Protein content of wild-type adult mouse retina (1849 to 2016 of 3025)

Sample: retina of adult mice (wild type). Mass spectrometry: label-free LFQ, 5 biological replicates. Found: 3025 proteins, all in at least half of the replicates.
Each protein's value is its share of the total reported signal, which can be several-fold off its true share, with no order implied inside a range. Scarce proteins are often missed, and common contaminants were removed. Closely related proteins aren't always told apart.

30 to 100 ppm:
Abce1 (ATP-binding cassette sub-family E member 1) [P61222]; Agrn (Agrin) [A2ASQ1]; Ak2 (Adenylate kinase 2, mitochondrial) [Q9WTP6]; Apoo (MICOS complex subunit Mic26) [Q9DCZ4]; Bbs2 (BBSome complex member BBS2) [Q9CWF6]; Blvrb (Flavin reductase (NADPH)) [Q923D2]; Capn2 (Calpain-2 catalytic subunit) [O08529]; Cavin1 (Caveolae-associated protein 1) [O54724]; Ccdc12 (Coiled-coil domain-containing protein 12) [Q8R344]; Cfap36 (Cilia- and flagella-associated protein 36) [Q8C6E0]; Copz1 (Coatomer subunit zeta-1) [P61924]; Creb1 (Cyclic AMP-responsive element-binding protein 1) [Q01147]; Ctnnbl1 (Beta-catenin-like protein 1) [Q9CWL8]; Cuta (Protein CutA) [Q9CQ89]; Cyfip2 (Cytoplasmic FMR1-interacting protein 2) [Q5SQX6]; Cyrib (CYFIP-related Rac1 interactor B) [Q921M7].
Dip2b (Disco-interacting protein 2 homolog B) [Q3UH60]; Drap1 (Dr1-associated corepressor) [Q9D6N5]; Fyttd1 (UAP56-interacting factor) [Q91Z49]; Gnl1 (Guanine nucleotide-binding protein-like 1) [P36916]; Grsf1 (G-rich sequence factor 1) [Q8C5Q4]; Hook3 (Protein Hook homolog 3) [Q8BUK6]; L1cam (Neural cell adhesion molecule L1) [P11627]; Lamtor5 (Ragulator complex protein LAMTOR5) [Q9D1L9]; Lsm2 (U6 snRNA-associated Sm-like protein LSm2) [O35900]; Map2k4 (Dual specificity mitogen-activated protein kinase kinase 4) [P47809]; Memo1 (Protein MEMO1) [Q91VH6]; Mmut (Methylmalonyl-CoA mutase, mitochondrial) [P16332]; Mtcl3 (Microtubule cross-linking factor 3) [Q6NZL0]; Mtfr1l (Mitochondrial fission regulator 1-like) [Q9CWE0]; Mx1 (Interferon-induced GTP-binding protein Mx1) [P09922]; Nhp2 (H/ACA ribonucleoprotein complex subunit 2) [Q9CRB2].
Nudt4 (Diphosphoinositol polyphosphate phosphohydrolase 2) [Q8R2U6]; Osbpl1a (Oxysterol-binding protein-related protein 1) [Q91XL9]; Pfdn6 (Prefoldin subunit 6) [Q03958]; Pnpo (Pyridoxine-5'-phosphate oxidase) [Q91XF0]; Polr2c (DNA-directed RNA polymerase II subunit RPB3) [P97760]; Psmf1 (Proteasome inhibitor PI31 subunit) [Q8BHL8]; Ptprd (Receptor-type tyrosine-protein phosphatase delta) [Q64487]; Rogdi (Protein rogdi homolog) [Q3TDK6]; Sarm1 (NAD(+) hydrolase SARM1) [Q6PDS3]; Scfd1 (Sec1 family domain-containing protein 1) [Q8BRF7]; Scg2 (Secretogranin-2) [Q03517]; Smap (Small acidic protein) [Q9R0P4]; Smarcb1 (SWI/SNF-related matrix-associated actin-dependent regulator of chromatin subfamily B member 1) [Q9Z0H3]; Txnrd2 (Thioredoxin reductase 2, mitochondrial) [Q9JLT4]; Ube2k (Ubiquitin-conjugating enzyme E2 K) [P61087]; Xpo7 (Exportin-7) [Q9EPK7].

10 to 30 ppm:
Acy1 (Aminoacylase-1) [Q99JW2]; Adprh (ADP-ribosylhydrolase ARH1) [P54923]; Adrm1 (Proteasomal ubiquitin receptor ADRM1) [Q9JKV1]; Ahsg (Alpha-2-HS-glycoprotein) [P29699]; Akap8 (A-kinase anchor protein 8) [Q9DBR0]; Alcam (CD166 antigen) [Q61490]; Aldh18a1 (Delta-1-pyrroline-5-carboxylate synthase) [Q9Z110]; Ano2 (Anoctamin-2) [Q8CFW1]; Arf5 (ADP-ribosylation factor 5) [P84084]; Arhgef7 (Rho guanine nucleotide exchange factor 7) [Q9ES28]; Asap1 (Arf-GAP with SH3 domain, ANK repeat and PH domain-containing protein 1) [Q9QWY8]; Atxn2 (Ataxin-2) [O70305]; Bacc1 (BPTF-associated chromatin complex component 1) [Q9DCT6]; Bola2 (BolA-like protein 2) [Q8BGS2]; Bola3 (BolA-like protein 3) [Q8CEI1]; Bzw2 (eIF5-mimic protein 1) [Q91VK1]; Cbr3 (Carbonyl reductase [NADPH] 3) [Q8K354]; Cdc42bpb (Serine/threonine-protein kinase MRCK beta) [Q7TT50].
Cggbp1 (CGG triplet repeat-binding protein 1) [Q8BHG9]; Chmp6 (Charged multivesicular body protein 6) [P0C0A3]; Chordc1 (Cysteine and histidine-rich domain-containing protein 1) [Q9D1P4]; Clip1 (CAP-Gly domain-containing linker protein 1) [Q922J3]; Col18a1 (Collagen alpha-1(XVIII) chain) [P39061]; Col4a2 (Collagen alpha-2(IV) chain) [P08122]; Cpe (Carboxypeptidase E) [Q00493]; Cpox (Oxygen-dependent coproporphyrinogen-III oxidase, mitochondrial) [P36552]; Cpt1a (Carnitine O-palmitoyltransferase 1, liver isoform) [P97742]; Cryba4 (Beta-crystallin A4) [Q9JJV0]; Cspg5 (Chondroitin sulfate proteoglycan 5) [Q71M36]; Cst3 (Cystatin-C) [P21460]; Ctsb (Cathepsin B) [P10605]; Cyp2d26 (Cytochrome P450 2D26) [Q8CIM7]; Diras2 (GTP-binding protein Di-Ras2) [Q5PR73]; Dmd (Dystrophin) [P11531]; Dmtn (Dematin) [Q9WV69]; Dnajb1 (DnaJ homolog subfamily B member 1) [Q9QYJ3].
Dr1 (Protein Dr1) [Q91WV0]; Eif2a (Eukaryotic translation initiation factor 2A) [Q8BJW6]; Eif5b (Eukaryotic translation initiation factor 5B) [Q05D44]; Emd (Emerin) [O08579]; Enah (Protein enabled homolog) [Q03173]; Eno3 (Beta-enolase) [P21550]; Esyt2 (Extended synaptotagmin-2) [Q3TZZ7]; Exog (Nuclease EXOG, mitochondrial) [Q8C163]; Fam136a (Protein FAM136A) [Q9CR98]; Fam50a (Protein FAM50A) [Q9WV03]; Fbxo2 (F-box only protein 2) [Q80UW2]; Fech (Ferrochelatase, mitochondrial) [P22315]; Fkbp5 (Peptidyl-prolyl cis-trans isomerase FKBP5) [Q64378]; Gatad2b (Transcriptional repressor p66-beta) [Q8VHR5]; Gdap1l1 (Ganglioside-induced differentiation-associated protein 1-like 1) [Q8VE33]; Gfus (GDP-L-fucose synthase) [P23591]; Ggps1 (Geranylgeranyl pyrophosphate synthase) [Q9WTN0]; Gng12 (Guanine nucleotide-binding protein G(I)/G(S)/G(O) subunit gamma-12) [Q9DAS9].
Gng5 (Guanine nucleotide-binding protein G(I)/G(S)/G(O) subunit gamma-5) [Q80SZ7]; Hsdl2 (Hydroxysteroid dehydrogenase-like protein 2) [Q2TPA8]; Ilkap (Integrin-linked kinase-associated serine/threonine phosphatase 2C) [Q8R0F6]; Isca2 (Iron-sulfur cluster assembly 2 homolog, mitochondrial) [Q9DCB8]; Kctd8 (BTB/POZ domain-containing protein KCTD8) [Q50H33]; Kif1a (Kinesin-like protein KIF1A) [P33173]; Kpna4 (Importin subunit alpha-3) [O35343]; Lamtor1 (Ragulator complex protein LAMTOR1) [Q9CQ22]; Larp1 (La-related protein 1) [Q6ZQ58]; Lsm14a (Protein LSM14 homolog A) [Q8K2F8]; Mark3 (MAP/microtubule affinity-regulating kinase 3) [Q03141]; Mcfd2 (Multiple coagulation factor deficiency protein 2 homolog) [Q8K5B2]; Mettl3 (N(6)-adenosine-methyltransferase catalytic subunit METTL3) [Q8C3P7]; Mpp1 (55 kDa erythrocyte membrane protein) [P70290]; Nacad (NAC-alpha domain-containing protein 1) [Q5SWP3]; Ncln (BOS complex subunit NCLN) [Q8VCM8]; Ndufaf2 (NADH dehydrogenase [ubiquinone] 1 alpha subcomplex assembly factor 2) [Q59J78]; Necab2 (N-terminal EF-hand calcium-binding protein 2) [Q91ZP9].
Nhlrc2 (NHL repeat-containing protein 2) [Q8BZW8]; Nif3l1 (NIF3-like protein 1) [Q9EQ80]; Nosip (Nitric oxide synthase-interacting protein) [Q9D6T0]; Nploc4 (Nuclear protein localization protein 4 homolog) [P60670]; Nrf1 (Nuclear respiratory factor 1) [Q9WU00]; Nucb2 (Nucleobindin-2) [P81117]; Pcbd1 (Pterin-4-alpha-carbinolamine dehydratase) [P61458]; Plekha7 (Pleckstrin homology domain-containing family A member 7) [Q3UIL6]; Pmm2 (Phosphomannomutase 2) [Q9Z2M7]; Ppig (Peptidyl-prolyl cis-trans isomerase G) [A2AR02]; Ppp1ca (Serine/threonine-protein phosphatase PP1-alpha catalytic subunit) [P62137]; Prkar1b (cAMP-dependent protein kinase type I-beta regulatory subunit) [P12849]; Prp4k (Serine/threonine-protein kinase PRP4 homolog) [Q61136]; Q3TQI7 (Splicing factor C9orf78 homolog); Q80X32 (UPF0461 protein C5orf24 homolog); Rnf214 (RING finger protein 214) [Q8BFU3]; Rock2 (Rho-associated protein kinase 2) [P70336]; Sbds (Ribosome maturation protein SBDS) [P70122].
Sec62 (Translocation protein SEC62) [Q8BU14]; Sephs1 (Selenide, water dikinase 1) [Q8BH69]; Septin9 (Septin-9) [Q80UG5]; Serpina3k (Serine protease inhibitor A3K) [P07759]; Sf3b6 (Splicing factor 3B subunit 6) [P59708]; Slc30a9 (Proton-coupled zinc antiporter SLC30A9, mitochondrial) [Q5IRJ6]; Slc4a7 (Sodium bicarbonate cotransporter 3) [Q8BTY2]; Slirp (SRA stem-loop-interacting RNA-binding protein, mitochondrial) [Q9D8T7]; Smarcd1 (SWI/SNF-related matrix-associated actin-dependent regulator of chromatin subfamily D member 1) [Q61466]; Snap47 (Synaptosomal-associated protein 47) [Q8R570]; Snx6 (Sorting nexin-6) [Q6P8X1]; Stk24 (Serine/threonine-protein kinase 24) [Q99KH8]; Stk39 (STE20/SPS1-related proline-alanine-rich protein kinase) [Q9Z1W9]; Strn3 (Striatin-3) [Q9ERG2]; Supt4h1b/Supt4h1a (Transcription elongation factor SPT4-B) [Q9Z199]; Supt6h (Transcription elongation factor SPT6) [Q62383]; Syngr1 (Synaptogyrin-1) [O55100]; Tecpr1 (Tectonin beta-propeller repeat-containing protein 1) [Q80VP0].
Tmx2 (Thioredoxin-related transmembrane protein 2) [Q9D710]; Tmx3 (Protein disulfide-isomerase TMX3) [Q8BXZ1]; Tomm34 (Mitochondrial import receptor subunit TOM34) [Q9CYG7]; Tomm40 (Mitochondrial import receptor subunit TOM40 homolog) [Q9QYA2]; Tor1aip1 (Torsin-1A-interacting protein 1) [Q921T2]; Trir (Telomerase RNA component interacting RNase) [Q9D735]; Tubb2b (Tubulin beta-2B chain) [Q9CWF2]; Ubxn4 (UBX domain-containing protein 4) [Q8VCH8]; Usp9x (Ubiquitin carboxyl-terminal hydrolase 9X) [P70398]; Vps29 (Vacuolar protein sorting-associated protein 29) [Q9QZ88]; Wasl (Actin nucleation-promoting factor WASL) [Q91YD9]; Wbp2 (WW domain-binding protein 2) [P97765].